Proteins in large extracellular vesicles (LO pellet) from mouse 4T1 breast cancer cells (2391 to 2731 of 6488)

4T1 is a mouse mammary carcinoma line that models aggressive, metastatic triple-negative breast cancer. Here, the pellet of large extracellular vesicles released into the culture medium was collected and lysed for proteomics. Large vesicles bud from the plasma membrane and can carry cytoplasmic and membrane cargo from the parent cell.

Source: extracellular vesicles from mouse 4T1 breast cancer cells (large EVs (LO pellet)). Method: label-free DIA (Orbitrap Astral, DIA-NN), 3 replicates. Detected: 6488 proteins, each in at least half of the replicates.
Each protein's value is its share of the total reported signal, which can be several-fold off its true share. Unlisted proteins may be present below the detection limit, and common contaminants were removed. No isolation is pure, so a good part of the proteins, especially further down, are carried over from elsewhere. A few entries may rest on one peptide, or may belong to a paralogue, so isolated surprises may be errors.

| rank | gene name | abundance (ppm) | detected in |
| --- | --- | --- | --- |
| 2391 | Chd4 | 43 | 3/3 |
| 2392 | Osbpl8 | 43 | 3/3 |
| 2393 | Jak1 | 43 | 3/3 |
| 2394 | Mms19 | 43 | 3/3 |
| 2395 | Pon3 | 43 | 3/3 |
| 2396 | Git2 | 43 | 3/3 |
| 2397 | Afap1 | 43 | 3/3 |
| 2398 | Fam91a1 | 43 | 3/3 |
| 2399 | Nf2 | 43 | 3/3 |
| 2400 | Eml3 | 43 | 3/3 |
| 2401 | Larp4 | 43 | 3/3 |
| 2402 | Exoc8 | 43 | 3/3 |
| 2403 | Uap1 | 43 | 3/3 |
| 2404 | Fggy | 43 | 3/3 |
| 2405 | Pcolce2 | 43 | 3/3 |
| 2406 | Tmem256 | 43 | 3/3 |
| 2407 | Ercc6l | 43 | 3/3 |
| 2408 | Rab4b | 43 | 3/3 |
| 2409 | Npc1 | 43 | 3/3 |
| 2410 | Arhgef5 | 43 | 3/3 |
| 2411 | Sec61a2 | 42 | 3/3 |
| 2412 | Psme3 | 42 | 3/3 |
| 2413 | Lhfpl6 | 42 | 3/3 |
| 2414 | Ccdc6 | 42 | 3/3 |
| 2415 | Thumpd3 | 42 | 3/3 |
| 2416 | Prune1 | 42 | 3/3 |
| 2417 | Clasp1 | 42 | 3/3 |
| 2418 | Sf3b6 | 42 | 3/3 |
| 2419 | Birc6 | 42 | 3/3 |
| 2420 | Rad50 | 42 | 3/3 |
| 2421 | Map2k3 | 42 | 3/3 |
| 2422 | Arg1 | 42 | 3/3 |
| 2423 | Tapt1 | 42 | 3/3 |
| 2424 | Akr1c6 | 42 | 2/3 |
| 2425 | Grk2 | 42 | 3/3 |
| 2426 | Safb | 42 | 3/3 |
| 2427 | Gclc | 42 | 3/3 |
| 2428 | Dlgap4 | 42 | 3/3 |
| 2429 | Yipf4 | 42 | 3/3 |
| 2430 | Acsl3 | 42 | 3/3 |
| 2431 | Tbc1d17 | 42 | 3/3 |
| 2432 | Ptprk | 42 | 3/3 |
| 2433 | Ecsit | 42 | 3/3 |
| 2434 | Stx6 | 42 | 3/3 |
| 2435 | Sh3bp4 | 42 | 3/3 |
| 2436 | Pus3 | 42 | 3/3 |
| 2437 | Dhrs4 | 42 | 3/3 |
| 2438 | Pigk | 42 | 3/3 |
| 2439 | Ythdf3 | 42 | 3/3 |
| 2440 | Heatr3 | 42 | 3/3 |
| 2441 | Rab3gap1 | 42 | 3/3 |
| 2442 | Otud4 | 41 | 3/3 |
| 2443 | Tmem11 | 41 | 3/3 |
| 2444 | Ctdspl2 | 41 | 3/3 |
| 2445 | Ly6c1 | 41 | 3/3 |
| 2446 | Fuca1 | 41 | 3/3 |
| 2447 | Sts | 41 | 3/3 |
| 2448 | Eppk1 | 41 | 3/3 |
| 2449 | Pikfyve | 41 | 3/3 |
| 2450 | Ufd1 | 41 | 3/3 |
| 2451 | Dhrs9 | 41 | 3/3 |
| 2452 | Comtd1 | 41 | 3/3 |
| 2453 | Pabpn1 | 41 | 3/3 |
| 2454 | Vac14 | 41 | 3/3 |
| 2455 | Eefsec | 41 | 3/3 |
| 2456 | Gemin5 | 41 | 3/3 |
| 2457 | Xpo4 | 41 | 3/3 |
| 2458 | Agpat1 | 41 | 3/3 |
| 2459 | Fcsk | 41 | 3/3 |
| 2460 | RtcA | 41 | 3/3 |
| 2461 | Eif4b | 41 | 3/3 |
| 2462 | Hddc2 | 41 | 3/3 |
| 2463 | Sh3pxd2b | 41 | 3/3 |
| 2464 | Gne | 41 | 3/3 |
| 2465 | Ptrh2 | 41 | 3/3 |
| 2466 | Ado | 41 | 3/3 |
| 2467 | Nck1 | 41 | 3/3 |
| 2468 | Gmpr2 | 41 | 3/3 |
| 2469 | Yipf2 | 41 | 3/3 |
| 2470 | Dnajb1 | 41 | 3/3 |
| 2471 | Pex14 | 41 | 3/3 |
| 2472 | Actr1b | 41 | 3/3 |
| 2473 | Q91V76 | 41 | 3/3 |
| 2474 | Ap1s1 | 41 | 3/3 |
| 2475 | Man1a1 | 41 | 3/3 |
| 2476 | Serpinb5 | 41 | 3/3 |
| 2477 | Osbpl3 | 41 | 3/3 |
| 2478 | Bicd2 | 40 | 3/3 |
| 2479 | Tm9sf1 | 40 | 3/3 |
| 2480 | Trnt1 | 40 | 3/3 |
| 2481 | Pam16 | 40 | 3/3 |
| 2482 | Fnta | 40 | 3/3 |
| 2483 | Dkc1 | 40 | 3/3 |
| 2484 | Tomm22 | 40 | 3/3 |
| 2485 | Kct2 | 40 | 3/3 |
| 2486 | Usp19 | 40 | 3/3 |
| 2487 | Fam114a2 | 40 | 3/3 |
| 2488 | Nudcd2 | 40 | 3/3 |
| 2489 | Mettl13 | 40 | 3/3 |
| 2490 | Acadsb | 40 | 3/3 |
| 2491 | Rictor | 40 | 3/3 |
| 2492 | Ubl3 | 40 | 3/3 |
| 2493 | Lmf1 | 40 | 3/3 |
| 2494 | Pspc1 | 40 | 3/3 |
| 2495 | Exosc7 | 40 | 3/3 |
| 2496 | Armh3 | 40 | 3/3 |
| 2497 | Prkd3 | 40 | 3/3 |
| 2498 | Sdcbp2 | 40 | 3/3 |
| 2499 | Bcat2 | 40 | 3/3 |
| 2500 | Vps45 | 40 | 3/3 |
| 2501 | Fbxo6 | 40 | 3/3 |
| 2502 | Snrpa | 40 | 3/3 |
| 2503 | Nme3 | 40 | 3/3 |
| 2504 | Cwh43 | 40 | 3/3 |
| 2505 | Echdc2 | 40 | 3/3 |
| 2506 | Exosc6 | 40 | 3/3 |
| 2507 | Mtnd5 | 40 | 3/3 |
| 2508 | Commd2 | 40 | 3/3 |
| 2509 | Stam2 | 40 | 3/3 |
| 2510 | Golga3 | 40 | 3/3 |
| 2511 | Pter | 40 | 3/3 |
| 2512 | Auh | 39 | 3/3 |
| 2513 | Arl5a | 39 | 3/3 |
| 2514 | Ifitm2 | 39 | 3/3 |
| 2515 | Frg1 | 39 | 3/3 |
| 2516 | Xpo5 | 39 | 3/3 |
| 2517 | Ptges2 | 39 | 3/3 |
| 2518 | Ifi204 | 39 | 3/3 |
| 2519 | Zw10 | 39 | 3/3 |
| 2520 | Skic2 | 39 | 3/3 |
| 2521 | Acbd3 | 39 | 3/3 |
| 2522 | Pld1 | 39 | 3/3 |
| 2523 | Map2k4 | 39 | 3/3 |
| 2524 | Odr4 | 39 | 3/3 |
| 2525 | Mycbp | 39 | 3/3 |
| 2526 | Hsd17b11 | 39 | 3/3 |
| 2527 | Rhot1 | 39 | 3/3 |
| 2528 | Nudt3 | 39 | 3/3 |
| 2529 | Dnajb4 | 39 | 3/3 |
| 2530 | Ephb4 | 39 | 3/3 |
| 2531 | Ubac1 | 39 | 3/3 |
| 2532 | Klc3 | 39 | 3/3 |
| 2533 | Adcy7 | 39 | 3/3 |
| 2534 | Rnf128 | 39 | 3/3 |
| 2535 | Gpaa1 | 39 | 3/3 |
| 2536 | Asah2 | 39 | 3/3 |
| 2537 | Acadvl | 39 | 3/3 |
| 2538 | Ak3 | 39 | 3/3 |
| 2539 | Stat1 | 39 | 3/3 |
| 2540 | Pde12 | 39 | 3/3 |
| 2541 | Erap1 | 39 | 3/3 |
| 2542 | Vps51 | 39 | 3/3 |
| 2543 | Siae | 39 | 3/3 |
| 2544 | Pdxk | 39 | 3/3 |
| 2545 | Nit1 | 39 | 3/3 |
| 2546 | Naa30 | 39 | 3/3 |
| 2547 | Nrm | 39 | 3/3 |
| 2548 | Ap3s1 | 39 | 3/3 |
| 2549 | Gls | 38 | 3/3 |
| 2550 | Tmem106b | 38 | 3/3 |
| 2551 | Pex11b | 38 | 3/3 |
| 2552 | Clip1 | 38 | 3/3 |
| 2553 | Ccdc91 | 38 | 3/3 |
| 2554 | Srsf9 | 38 | 3/3 |
| 2555 | Dnajc3 | 38 | 3/3 |
| 2556 | Pcyt1b | 38 | 3/3 |
| 2557 | Ube3c | 38 | 3/3 |
| 2558 | Spart | 38 | 3/3 |
| 2559 | Snx27 | 38 | 3/3 |
| 2560 | Adissp | 38 | 3/3 |
| 2561 | Ppp4r1 | 38 | 3/3 |
| 2562 | Tbck | 38 | 3/3 |
| 2563 | Fhl3 | 38 | 3/3 |
| 2564 | Dnajc19 | 38 | 3/3 |
| 2565 | Eny2 | 38 | 3/3 |
| 2566 | Tns3 | 38 | 3/3 |
| 2567 | Uxs1 | 38 | 3/3 |
| 2568 | Mrps17 | 38 | 3/3 |
| 2569 | Rell1 | 38 | 3/3 |
| 2570 | Ube2q1 | 38 | 3/3 |
| 2571 | Psmg3 | 38 | 3/3 |
| 2572 | Galk2 | 38 | 3/3 |
| 2573 | Sphk1 | 38 | 3/3 |
| 2574 | Polr1c | 38 | 3/3 |
| 2575 | Stxbp1 | 38 | 3/3 |
| 2576 | Retreg3 | 38 | 3/3 |
| 2577 | Pepd | 38 | 3/3 |
| 2578 | Fundc2 | 38 | 3/3 |
| 2579 | Ciapin1 | 38 | 3/3 |
| 2580 | Sh3bgrl2 | 38 | 3/3 |
| 2581 | Tsku | 38 | 3/3 |
| 2582 | Gak | 38 | 3/3 |
| 2583 | Crk | 38 | 3/3 |
| 2584 | Gng2 | 38 | 3/3 |
| 2585 | Wdr43 | 38 | 3/3 |
| 2586 | Ddx42 | 38 | 3/3 |
| 2587 | Ltbp1 | 37 | 3/3 |
| 2588 | Nipal2 | 37 | 3/3 |
| 2589 | H6pd | 37 | 3/3 |
| 2590 | Tubal3 | 37 | 3/3 |
| 2591 | Q9CYI0 | 37 | 3/3 |
| 2592 | Hs2st1 | 37 | 3/3 |
| 2593 | Rfc2 | 37 | 3/3 |
| 2594 | Loxl4 | 37 | 3/3 |
| 2595 | Sh3bp1 | 37 | 3/3 |
| 2596 | Apoo | 37 | 3/3 |
| 2597 | Tsc22d1 | 37 | 3/3 |
| 2598 | Parp4 | 37 | 3/3 |
| 2599 | Afg3l1 | 37 | 3/3 |
| 2600 | Ralgapb | 37 | 3/3 |
| 2601 | Ankh | 37 | 3/3 |
| 2602 | Tmem237 | 37 | 3/3 |
| 2603 | Slc16a13 | 37 | 3/3 |
| 2604 | Fhl2 | 37 | 3/3 |
| 2605 | Micall2 | 37 | 3/3 |
| 2606 | Kif4 | 37 | 3/3 |
| 2607 | Ace | 37 | 3/3 |
| 2608 | Lama3 | 37 | 3/3 |
| 2609 | Ppp1r18 | 37 | 3/3 |
| 2610 | Nsun2 | 37 | 3/3 |
| 2611 | Fntb | 37 | 3/3 |
| 2612 | Faah | 37 | 3/3 |
| 2613 | Apobr | 37 | 3/3 |
| 2614 | Gbp3 | 37 | 3/3 |
| 2615 | Smad1 | 37 | 3/3 |
| 2616 | Metap1 | 37 | 3/3 |
| 2617 | Galns | 37 | 3/3 |
| 2618 | Clptm1 | 37 | 3/3 |
| 2619 | Tbca | 37 | 3/3 |
| 2620 | Atp9b | 37 | 3/3 |
| 2621 | Klrg2 | 37 | 3/3 |
| 2622 | Gpx1 | 37 | 3/3 |
| 2623 | Abcb8 | 37 | 3/3 |
| 2624 | Slc23a2 | 37 | 3/3 |
| 2625 | Txnip | 36 | 3/3 |
| 2626 | Anapc4 | 36 | 3/3 |
| 2627 | Kif3b | 36 | 3/3 |
| 2628 | Cldn12 | 36 | 3/3 |
| 2629 | Clcn3 | 36 | 3/3 |
| 2630 | Gtf2i | 36 | 3/3 |
| 2631 | Heatr5a | 36 | 3/3 |
| 2632 | Zfpl1 | 36 | 3/3 |
| 2633 | Arhgap5 | 36 | 3/3 |
| 2634 | Nek9 | 36 | 3/3 |
| 2635 | Kdm6a | 36 | 3/3 |
| 2636 | Babam1 | 36 | 3/3 |
| 2637 | Mapk14 | 36 | 3/3 |
| 2638 | Il6st | 36 | 3/3 |
| 2639 | Ndufc2 | 36 | 3/3 |
| 2640 | Pdzd8 | 36 | 3/3 |
| 2641 | Scamp1 | 36 | 3/3 |
| 2642 | Tnfrsf10b | 36 | 3/3 |
| 2643 | Ikbkb | 36 | 3/3 |
| 2644 | Gstm2 | 36 | 3/3 |
| 2645 | Nudt4 | 36 | 3/3 |
| 2646 | Pla2g15 | 36 | 3/3 |
| 2647 | Ap3m1 | 36 | 3/3 |
| 2648 | Supt16h | 36 | 3/3 |
| 2649 | Exosc9 | 36 | 3/3 |
| 2650 | Mcu | 36 | 3/3 |
| 2651 | Pdlim2 | 36 | 3/3 |
| 2652 | Stard3 | 36 | 3/3 |
| 2653 | Ppm1a | 36 | 3/3 |
| 2654 | Smap1 | 36 | 3/3 |
| 2655 | Hnrnpll | 36 | 3/3 |
| 2656 | Lrch3 | 36 | 3/3 |
| 2657 | Gosr1 | 36 | 3/3 |
| 2658 | Ilk | 36 | 3/3 |
| 2659 | Nipsnap2 | 36 | 3/3 |
| 2660 | Slc35f6 | 36 | 3/3 |
| 2661 | Stx5 | 36 | 3/3 |
| 2662 | Abca3 | 36 | 3/3 |
| 2663 | Rab33b | 36 | 3/3 |
| 2664 | Ubr3 | 36 | 3/3 |
| 2665 | Gatd1 | 36 | 3/3 |
| 2666 | Poldip2 | 36 | 3/3 |
| 2667 | Coro7 | 36 | 3/3 |
| 2668 | Ifih1 | 36 | 3/3 |
| 2669 | Map4 | 36 | 3/3 |
| 2670 | Trim47 | 36 | 3/3 |
| 2671 | Wdr5 | 36 | 3/3 |
| 2672 | Sel1l | 36 | 3/3 |
| 2673 | Actl6a | 36 | 3/3 |
| 2674 | Ptbp3 | 36 | 3/3 |
| 2675 | Oaf | 36 | 3/3 |
| 2676 | Rdh10 | 36 | 3/3 |
| 2677 | Ivns1abp | 36 | 3/3 |
| 2678 | Aarsd1 | 35 | 3/3 |
| 2679 | Pign | 35 | 3/3 |
| 2680 | Arsb | 35 | 3/3 |
| 2681 | Fah | 35 | 3/3 |
| 2682 | Tbc1d9b | 35 | 3/3 |
| 2683 | Cstf3 | 35 | 3/3 |
| 2684 | Rsl1d1 | 35 | 3/3 |
| 2685 | Col16a1 | 35 | 3/3 |
| 2686 | Sorl1 | 35 | 3/3 |
| 2687 | Fndc3a | 35 | 3/3 |
| 2688 | Ctsa | 35 | 3/3 |
| 2689 | Sdc1 | 35 | 3/3 |
| 2690 | Rps6ka1 | 35 | 3/3 |
| 2691 | Ptpn21 | 35 | 3/3 |
| 2692 | Ctsc | 35 | 3/3 |
| 2693 | Fam98a | 35 | 3/3 |
| 2694 | Commd7 | 35 | 3/3 |
| 2695 | Aldh7a1 | 35 | 3/3 |
| 2696 | Smpd2 | 35 | 3/3 |
| 2697 | Dera | 35 | 3/3 |
| 2698 | Gnpda1 | 35 | 3/3 |
| 2699 | Slc29a3 | 35 | 3/3 |
| 2700 | Bphl | 35 | 3/3 |
| 2701 | Akt1 | 35 | 3/3 |
| 2702 | Ephb3 | 35 | 3/3 |
| 2703 | Rfc5 | 35 | 3/3 |
| 2704 | Uba7 | 35 | 3/3 |
| 2705 | Meltf | 35 | 3/3 |
| 2706 | Actrt2 | 35 | 3/3 |
| 2707 | Kiaa1549 | 35 | 3/3 |
| 2708 | Abcd4 | 34 | 3/3 |
| 2709 | Gcsh | 34 | 3/3 |
| 2710 | Ass1 | 34 | 3/3 |
| 2711 | Mcrip1 | 34 | 3/3 |
| 2712 | Gipc1 | 34 | 3/3 |
| 2713 | Numa1 | 34 | 3/3 |
| 2714 | Tpd52l1 | 34 | 3/3 |
| 2715 | Srgap2 | 34 | 3/3 |
| 2716 | Nde1 | 34 | 3/3 |
| 2717 | Vps39 | 34 | 3/3 |
| 2718 | Erg28 | 34 | 3/3 |
| 2719 | Abhd12 | 34 | 3/3 |
| 2720 | Prpf3 | 34 | 3/3 |
| 2721 | Man1b1 | 34 | 3/3 |
| 2722 | Lrpap1 | 34 | 3/3 |
| 2723 | Mrps23 | 34 | 3/3 |
| 2724 | Triobp | 34 | 3/3 |
| 2725 | Man2c1 | 34 | 3/3 |
| 2726 | Emp2 | 34 | 3/3 |
| 2727 | Tomm6 | 34 | 3/3 |
| 2728 | Glipr2 | 34 | 3/3 |
| 2729 | Trim14 | 34 | 3/3 |
| 2730 | Ehd3 | 34 | 3/3 |
| 2731 | Fkbp9 | 34 | 3/3 |